PA4780, non-specific serine/threonine protein kinase, Pseudomonas aeruginosa

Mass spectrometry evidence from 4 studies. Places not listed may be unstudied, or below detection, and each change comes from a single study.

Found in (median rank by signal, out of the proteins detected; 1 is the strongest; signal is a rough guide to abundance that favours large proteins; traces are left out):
• cultured cells (Pseudomonas aeruginosa with Pseudomonas phage phiKZ): #2300 of 3300 (1 study)
• cultured cells: #2700 of 3900 (3 studies, 2200 to 2900)

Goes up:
• oxaborole-resistant mutant 10 vs wild type — Pseudomonas aeruginosa cultured in LB medium to early stationary phase — 2× (n=4)